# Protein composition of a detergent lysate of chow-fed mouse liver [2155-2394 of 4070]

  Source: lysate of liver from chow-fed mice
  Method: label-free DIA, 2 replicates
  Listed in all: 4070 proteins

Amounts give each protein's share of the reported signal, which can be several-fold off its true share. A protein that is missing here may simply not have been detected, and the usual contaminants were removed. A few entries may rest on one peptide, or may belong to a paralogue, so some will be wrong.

  Mrpl13 – Large ribosomal subunit protein uL13m [Q9D1P0]	16 ppm
  Ugt1a6 – UDP-glucuronosyltransferase 1A6 [Q64435]	16 ppm
  Palld – Palladin [Q9ET54]	16 ppm
  Cpn2 – Carboxypeptidase N subunit 2 [Q9DBB9]	16 ppm
  Igfbp4 – Insulin-like growth factor-binding protein 4 [P47879]	16 ppm
  Nsf – Vesicle-fusing ATPase [P46460]	16 ppm
  Herc4 – Probable E3 ubiquitin-protein ligase HERC4 [Q6PAV2]	16 ppm
  Abcf3 – ATP-binding cassette sub-family F member 3 [Q8K268]	16 ppm
  Bid – BH3-interacting domain death agonist [P70444]	16 ppm
  Syap1 – Synapse-associated protein 1 [Q9D5V6]	16 ppm
  Cd1d1 – Antigen-presenting glycoprotein CD1d1 [P11609]	16 ppm
  Mrpl50 – Large ribosomal subunit protein mL50 [Q8VDT9]	16 ppm
  Cideb – Lipid transferase CIDEB [O70303]	16 ppm
  Birc6 – Dual E2 ubiquitin-conjugating enzyme/E3 ubiquitin-protein ligase BIRC6 [O88738]	16 ppm
  Hax1 – HCLS1-associated protein X-1 [O35387]	16 ppm
  Sae1 – SUMO-activating enzyme subunit 1 [Q9R1T2]	16 ppm
  U2af1 – Splicing factor U2AF 35 kDa subunit [Q9D883]	16 ppm
  Ube4a – Ubiquitin conjugation factor E4 A [E9Q735]	16 ppm
  Slc6a13 – Sodium- and chloride-dependent GABA transporter 2 [P31649]	16 ppm
  Pxmp2 – Peroxisomal membrane protein 2 [P42925]	16 ppm
  Metap1 – Methionine aminopeptidase 1 [Q8BP48]	16 ppm
  Mpp1 – 55 kDa erythrocyte membrane protein [P70290]	16 ppm
  Fbp2 – Fructose-1,6-bisphosphatase isozyme 2 [P70695]	15 ppm
  Ndufaf3 – NADH dehydrogenase [ubiquinone] 1 alpha subcomplex assembly factor 3 [Q9JKL4]	15 ppm
  Mrpl10 – Large ribosomal subunit protein uL10m [Q3TBW2]	15 ppm
  Ccdc22 – Coiled-coil domain-containing protein 22 [Q9JIG7]	15 ppm
  Ctnna1 – Catenin alpha-1 [P26231]	15 ppm
  Cryzl1 – Quinone oxidoreductase-like protein 1 [Q921W4]	15 ppm
  Mcrip2 – MAPK regulated corepressor interacting protein 2 [Q9CQB2]	15 ppm
  Pcdh1	15 ppm
  Ago1 – Protein argonaute-1 [Q8CJG1]	15 ppm
  Ap2a1 – AP-2 complex subunit alpha-1 [P17426]	15 ppm
  Ube2l6 – Ubiquitin/ISG15-conjugating enzyme E2 L6 [Q9QZU9]	15 ppm
  Copg2 – Coatomer subunit gamma-2 [Q9QXK3]	15 ppm
  Rmdn3 – Regulator of microtubule dynamics protein 3 [Q3UJU9]	15 ppm
  Iqgap1 – Ras GTPase-activating-like protein IQGAP1 [Q9JKF1]	15 ppm
  Prcp – Lysosomal Pro-X carboxypeptidase [Q7TMR0]	15 ppm
  Banf1 – Barrier-to-autointegration factor [O54962]	15 ppm, found in 1 of 2
  Chkb – Choline/ethanolamine kinase [O55229]	15 ppm
  Faf2 – FAS-associated factor 2 [Q3TDN2]	15 ppm
  Ranbp2 – E3 SUMO-protein ligase RanBP2 [Q9ERU9]	15 ppm
  Agfg2 – Arf-GAP domain and FG repeat-containing protein 2 [Q80WC7]	15 ppm
  Kctd12 – BTB/POZ domain-containing protein KCTD12 [Q6WVG3]	15 ppm
  Sec61b – Protein transport protein Sec61 subunit beta [Q9CQS8]	15 ppm
  Timm10 – Mitochondrial import inner membrane translocase subunit Tim10 [P62073]	15 ppm
  Cox7b – Cytochrome c oxidase subunit 7B, mitochondrial [P56393]	15 ppm
  Gbf1 – Golgi-specific brefeldin A-resistance guanine nucleotide exchange factor 1 [Q6DFZ1]	15 ppm
  Chmp3 – Charged multivesicular body protein 3 [Q9CQ10]	15 ppm
  Babam2 – BRISC and BRCA1-A complex member 2 [Q8K3W0]	15 ppm
  Rtn4 – Reticulon-4 [Q99P72]	15 ppm
  Upp2 – Uridine phosphorylase 2 [Q8CGR7]	15 ppm
  Rpl13a – Large ribosomal subunit protein uL13 [P19253]	15 ppm
  Abcb7 – Iron-sulfur clusters transporter ABCB7, mitochondrial [Q61102]	15 ppm
  Stim1 – Stromal interaction molecule 1 [P70302]	15 ppm
  Thumpd1 – THUMP domain-containing protein 1 [Q99J36]	15 ppm
  Nudcd1 – NudC domain-containing protein 1 [Q6PIP5]	15 ppm
  Gstp3	15 ppm
  Als2 – Alsin [Q920R0]	15 ppm
  Sumo1 – Small ubiquitin-related modifier 1 [P63166]	15 ppm
  Pitpna – Phosphatidylinositol transfer protein alpha isoform [P53810]	15 ppm
  Hacd3 – Very-long-chain (3R)-3-hydroxyacyl-CoA dehydratase 3 [Q8K2C9]	15 ppm
  Clec4f – C-type lectin domain family 4 member F [P70194]	15 ppm
  Pde4c – 3',5'-cyclic-AMP phosphodiesterase 4C [Q3UEI1]	15 ppm
  Ero1b – ERO1-like protein beta [Q8R2E9]	15 ppm
  Ppm1k – Protein phosphatase Mn(2+)-dependent 1K [Q8BXN7]	15 ppm
  Mrpl47 – Large ribosomal subunit protein uL29m [Q8K2Y7]	15 ppm
  Maged1 – Melanoma-associated antigen D1 [Q9QYH6]	15 ppm
  Raf1 – RAF proto-oncogene serine/threonine-protein kinase [Q99N57]	15 ppm, found in 1 of 2
  Ube2r2 – Ubiquitin-conjugating enzyme E2 R2 [Q6ZWZ2]	15 ppm
  Sco1 – Protein SCO1 homolog, mitochondrial [Q5SUC9]	15 ppm
  Mrrf – Ribosome-recycling factor, mitochondrial [Q9D6S7]	14 ppm
  Nfib – Nuclear factor 1 B-type [P97863]	14 ppm
  Stat5b – Signal transducer and activator of transcription 5B [P42232]	14 ppm
  Zyx – Zyxin [Q62523]	14 ppm
  Acox3 – Peroxisomal acyl-coenzyme A oxidase 3 [Q9EPL9]	14 ppm
  Vars2 – Valine--tRNA ligase, mitochondrial [Q3U2A8]	14 ppm
  Pex14 – Peroxisomal membrane protein PEX14 [Q9R0A0]	14 ppm
  Mrpl45 – Large ribosomal subunit protein mL45 [Q9D0Q7]	14 ppm
  Pds5b – Sister chromatid cohesion protein PDS5 homolog B [Q4VA53]	14 ppm
  Evi5 – Ecotropic viral integration site 5 protein [P97366]	14 ppm
  Aldh18a1 – Delta-1-pyrroline-5-carboxylate synthase [Q9Z110]	14 ppm
  Fkbp5 – Peptidyl-prolyl cis-trans isomerase FKBP5 [Q64378]	14 ppm
  Ppip5k2 – Inositol hexakisphosphate and diphosphoinositol-pentakisphosphate kinase 2 [Q6ZQB6]	14 ppm
  Carm1 – Histone-arginine methyltransferase CARM1 [Q9WVG6]	14 ppm
  A730089K16Rik – Uncharacterized protein	14 ppm
  Mrps18c – Small ribosomal subunit protein bS18m [Q8R2L5]	14 ppm
  Bccip – BRCA2 and CDKN1A-interacting protein [Q9CWI3]	14 ppm
  Minpp1 – Multiple inositol polyphosphate phosphatase 1 [Q9Z2L6]	14 ppm
  Ndufaf4 – NADH dehydrogenase [ubiquinone] 1 alpha subcomplex assembly factor 4 [Q9D1H6]	14 ppm
  Fbxo3 – F-box only protein 3 [Q9DC63]	14 ppm
  Clptm1 – Putative lipid scramblase CLPTM1 [Q8VBZ3]	14 ppm
  Dennd4c – DENN domain-containing protein 4C [A6H8H2]	14 ppm
  Ciao2a – Cytosolic iron-sulfur assembly component 2A [Q9DCL2]	14 ppm
  Tmed5 – Transmembrane emp24 domain-containing protein 5 [Q9CXE7]	14 ppm
  Nars2 – Asparaginyl-tRNA synthetase [Q8BGV0]	14 ppm
  Uros – Uroporphyrinogen-III synthase [P51163]	14 ppm
  Gng12 – Guanine nucleotide-binding protein G(I)/G(S)/G(O) subunit gamma-12 [Q9DAS9]	14 ppm
  Pym1 – Partner of Y14 and mago [Q8CHP5]	14 ppm
  Mettl27	14 ppm
  Tigar – Fructose-2,6-bisphosphatase TIGAR [Q8BZA9]	14 ppm
  Gm4951	14 ppm
  Rnmt – mRNA cap guanine-N(7) methyltransferase [Q9D0L8]	14 ppm
  Serpinb1a – Leukocyte elastase inhibitor A [Q9D154]	14 ppm
  Anxa1 – Annexin A1 [P10107]	14 ppm
  Tsfm – Elongation factor Ts, mitochondrial [Q9CZR8]	14 ppm
  Eif4e2 – Eukaryotic translation initiation factor 4E type 2 [Q8BMB3]	14 ppm
  Ctnnd1 – Catenin delta-1 [P30999]	14 ppm
  Ubp1 – Upstream-binding protein 1 [Q811S7]	14 ppm
  Abhd5 – 1-acylglycerol-3-phosphate O-acyltransferase ABHD5 [Q9DBL9]	14 ppm
  Numb – Protein numb homolog [Q9QZS3]	14 ppm
  Ei24 – Etoposide-induced protein 2.4 [Q61070]	14 ppm
  Eps15 – Epidermal growth factor receptor substrate 15 [P42567]	14 ppm
  Wdr77 – Methylosome protein WDR77 [Q99J09]	14 ppm
  Commd3 – COMM domain-containing protein 3 [Q63829]	14 ppm
  Stub1 – E3 ubiquitin-protein ligase CHIP [Q9WUD1]	14 ppm
  Gla – Alpha-galactosidase A [P51569]	14 ppm
  Igfbp2 – Insulin-like growth factor-binding protein 2 [P47877]	14 ppm
  Man2a1 – Alpha-mannosidase 2 [P27046]	14 ppm
  Erlin2 – Erlin-2 [Q8BFZ9]	14 ppm
  Wasl – Actin nucleation-promoting factor WASL [Q91YD9]	14 ppm
  Chp1 – Calcineurin B homologous protein 1 [P61022]	14 ppm
  Mrpl11 – Large ribosomal subunit protein uL11m [Q9CQF0]	14 ppm
  Nasp – Nuclear autoantigenic sperm protein [Q99MD9]	14 ppm
  C1rl – Complement C1r subcomponent-like protein [Q3UZ09]	14 ppm
  Rmdn2 – Regulator of microtubule dynamics protein 2 [Q8BSE0]	14 ppm
  Eif2b5 – Translation initiation factor eIF2B subunit epsilon [Q8CHW4]	13 ppm
  Igkv4-55	13 ppm
  Commd6 – COMM domain-containing protein 6 [Q3V4B5]	13 ppm
  Mtdh – Protein LYRIC [Q80WJ7]	13 ppm
  Efl1 – Elongation factor-like GTPase 1 [Q8C0D5]	13 ppm
  Creld2 – Protein disulfide isomerase Creld2 [Q9CYA0]	13 ppm
  Vps26b – Vacuolar protein sorting-associated protein 26B [Q8C0E2]	13 ppm
  Psmb10 – Proteasome subunit beta type-10 [O35955]	13 ppm
  Clcc1 – Chloride channel CLIC-like protein 1 [Q99LI2]	13 ppm
  Tomm34 – Mitochondrial import receptor subunit TOM34 [Q9CYG7]	13 ppm
  Fdft1 – Squalene synthase [P53798]	13 ppm
  Tsnax – Translin-associated protein X [Q9QZE7]	13 ppm
  Rnase4 – Ribonuclease 4 [Q9JJH1]	13 ppm
  Ighv1-82	13 ppm, found in 1 of 2
  Snrpf – Small nuclear ribonucleoprotein F [P62307]	13 ppm
  Chmp2a – Charged multivesicular body protein 2a [Q9DB34]	13 ppm
  Myh11 – Myosin-11 [O08638]	13 ppm
  Ube2h – Ubiquitin-conjugating enzyme E2 H [P62257]	13 ppm
  Sars2 – Serine--tRNA ligase, mitochondrial [Q9JJL8]	13 ppm
  Rhot1 – Mitochondrial Rho GTPase 1 [Q8BG51]	13 ppm
  Atxn2l – Ataxin-2-like protein [Q7TQH0]	13 ppm
  Ahsa2 – Activator of 90 kDa heat shock protein ATPase homolog 2 [Q8N9S3]	13 ppm
  C5 – Complement C5 [P06684]	13 ppm
  Myo1b – Unconventional myosin-Ib [P46735]	13 ppm
  Abca6 – ATP-binding cassette sub-family A member 6 [Q8K441]	13 ppm
  Mrpl58 – Large ribosomal subunit protein mL62 [Q8R035]	13 ppm
  Coro1a – Coronin-1A [O89053]	13 ppm
  Abcf2 – ATP-binding cassette sub-family F member 2 [Q99LE6]	13 ppm
  Tbc1d9b – TBC1 domain family member 9B [Q5SVR0]	13 ppm
  Ciao1 – Probable cytosolic iron-sulfur protein assembly protein CIAO1 [Q99KN2]	13 ppm
  Pelo – Protein pelota homolog [Q80X73]	13 ppm
  Bin1 – Myc box-dependent-interacting protein 1 [O08539]	13 ppm
  Thop1 – Thimet oligopeptidase [Q8C1A5]	13 ppm
  Yap1 – Transcriptional coactivator YAP1 [P46938]	13 ppm
  Faf1 – FAS-associated factor 1 [P54731]	13 ppm
  Ddah2 – Putative hydrolase DDAH2 [Q99LD8]	13 ppm
  Ahcyl1 – S-adenosylhomocysteine hydrolase-like protein 1 [Q80SW1]	13 ppm
  Sult1c2 – Sulfotransferase 1C2 [Q9D939]	13 ppm
  Anpep – Aminopeptidase N [P97449]	13 ppm
  Aurkaip1 – Small ribosomal subunit protein mS38 [Q9DCJ7]	13 ppm
  Bco2 – Carotenoid-cleaving dioxygenase, mitochondrial [Q99NF1]	13 ppm
  Bola3 – BolA-like protein 3 [Q8CEI1]	13 ppm
  Gcc1 – GRIP and coiled-coil domain-containing protein 1 [Q9D4H2]	13 ppm
  Coa3 – Cytochrome c oxidase assembly factor 3 homolog, mitochondrial [Q9D2R6]	13 ppm
  Tbc1d17 – TBC1 domain family member 17 [Q8BYH7]	13 ppm
  Scyl2 – SCY1-like protein 2 [Q8CFE4]	13 ppm
  Tom1 – Target of Myb1 membrane trafficking protein [O88746]	13 ppm
  Usp19 – Ubiquitin carboxyl-terminal hydrolase 19 [Q3UJD6]	13 ppm
  Txndc9 – Thioredoxin domain-containing protein 9 [Q9CQ79]	13 ppm
  Strn4 – Striatin-4 [P58404]	13 ppm, found in 1 of 2
  Pacsin3 – Protein kinase C and casein kinase II substrate protein 3 [Q99JB8]	13 ppm
  Ddrgk1 – DDRGK domain-containing protein 1 [Q80WW9]	13 ppm
  Pf4 – Platelet factor 4 [Q9Z126]	13 ppm
  Epdr1 – Mammalian ependymin-related protein 1 [Q99M71]	13 ppm
  Prorsd1 – Prolyl-tRNA synthetase associated domain-containing protein 1 [Q9D820]	13 ppm
  Commd2 – COMM domain-containing protein 2 [Q8BXC6]	13 ppm
  Pcyt1a – Choline-phosphate cytidylyltransferase A [P49586]	13 ppm
  Nub1 – NEDD8 ultimate buster 1 [P54729]	13 ppm
  Pfdn1 – Prefoldin subunit 1 [Q9CWM4]	13 ppm
  Lims2 – LIM and senescent cell antigen-like-containing domain protein 2 [Q91XD2]	13 ppm
  Ppp2cb – Serine/threonine-protein phosphatase 2A catalytic subunit beta isoform [P62715]	13 ppm, found in 1 of 2
  Hint3 – Adenosine 5'-monophosphoramidase HINT3 [Q9CPS6]	13 ppm
  Rpl29 – Large ribosomal subunit protein eL29 [P47915]	13 ppm
  Exoc1 – Exocyst complex component 1 [Q8R3S6]	13 ppm
  Aamp	12 ppm
  Lpin2 – Phosphatidate phosphatase LPIN2 [Q99PI5]	12 ppm
  Cdk5 – Cyclin-dependent kinase 5 [P49615]	12 ppm
  Aox2 – Aldehyde oxidase 2 [Q5SGK3]	12 ppm
  Slc35a3 – UDP-N-acetylglucosamine transporter [Q8R1T4]	12 ppm
  Ptrh2 – Peptidyl-tRNA hydrolase 2, mitochondrial [Q8R2Y8]	12 ppm
  Bnip1 – Vesicle transport protein SEC20 [Q6QD59]	12 ppm
  Ube2g2 – Ubiquitin-conjugating enzyme E2 G2 [P60605]	12 ppm
  Mapk14 – Mitogen-activated protein kinase 14 [P47811]	12 ppm
  Ppp2r5a – Serine/threonine-protein phosphatase 2A 56 kDa regulatory subunit alpha isoform [Q6PD03]	12 ppm
  Commd8 – COMM domain-containing protein 8 [Q9CZG3]	12 ppm
  Ubxn6 – UBX domain-containing protein 6 [Q99PL6]	12 ppm
  S100a10 – Protein S100-A10 [P08207]	12 ppm
  Hs1bp3 – HCLS1-binding protein 3 [Q3TC93]	12 ppm
  Ppt2 – Lysosomal thioesterase PPT2 [O35448]	12 ppm
  Stx12 – Syntaxin-12 [Q9ER00]	12 ppm
  Chchd10	12 ppm
  Ddx58	12 ppm
  Bub3 – Mitotic checkpoint protein BUB3 [Q9WVA3]	12 ppm
  Mtus1 – Microtubule-associated tumor suppressor 1 homolog [Q5HZI1]	12 ppm
  Ap3s1 – AP-3 complex subunit sigma-1 [Q9DCR2]	12 ppm
  Map2k4 – Dual specificity mitogen-activated protein kinase kinase 4 [P47809]	12 ppm
  Dhx15 – ATP-dependent RNA helicase DHX15 [O35286]	12 ppm
  Marcks – Myristoylated alanine-rich C-kinase substrate [P26645]	12 ppm
  Ndufa3 – NADH dehydrogenase [ubiquinone] 1 alpha subcomplex subunit 3 [Q9CQ91]	12 ppm
  Gabarap – Gamma-aminobutyric acid receptor-associated protein [Q9DCD6]	12 ppm
  C8b – Complement component C8 beta chain [Q8BH35]	12 ppm
  Klkb1 – Plasma kallikrein [P26262]	12 ppm
  Guk1 – Guanylate kinase [Q64520]	12 ppm
  Rprd1b – Regulation of nuclear pre-mRNA domain-containing protein 1B [Q9CSU0]	12 ppm
  Tmem109 – Voltage-gated monoatomic cation channel TMEM109 [Q3UBX0]	12 ppm
  Inpp5f – Phosphatidylinositide phosphatase SAC2 [Q8CDA1]	12 ppm
  Dpp9 – Dipeptidyl peptidase 9 [Q8BVG4]	12 ppm
  Asrgl1 – Isoaspartyl peptidase/L-asparaginase [Q8C0M9]	12 ppm
  Hsd3b6 – 3 beta-hydroxysteroid dehydrogenase/Delta 5-->4-isomerase type 6 [O35469]	12 ppm
  Sptbn2	12 ppm
  Ppm1f – Protein phosphatase 1F [Q8CGA0]	12 ppm
  Hectd1 – E3 ubiquitin-protein ligase HECTD1 [Q69ZR2]	12 ppm
  Lamtor1 – Ragulator complex protein LAMTOR1 [Q9CQ22]	12 ppm
  Vkorc1l1 – Vitamin K epoxide reductase complex subunit 1-like protein 1 [Q6TEK5]	12 ppm
  Arhgap17 – Rho GTPase-activating protein 17 [Q3UIA2]	12 ppm
  Man2c1 – Alpha-mannosidase 2C1 [Q91W89]	12 ppm
  F9 – Coagulation factor IX [P16294]	12 ppm
  Hypk – Huntingtin-interacting protein K [Q9CR41]	12 ppm
  Sptbn1 – Spectrin beta chain, non-erythrocytic 1 [Q62261]	12 ppm
  Fam98b – Protein FAM98B [Q80VD1]	12 ppm
  Phykpl – 5-phosphohydroxy-L-lysine phospho-lyase [Q8R1K4]	12 ppm
  Tial1 – Nucleolysin TIAR [P70318]	12 ppm
  Cdk5rap3 – CDK5 regulatory subunit-associated protein 3 [Q99LM2]	12 ppm
  Pdcd10 – Programmed cell death protein 10 [Q8VE70]	12 ppm
  Alg5 – Dolichyl-phosphate beta-glucosyltransferase [Q9DB25]	12 ppm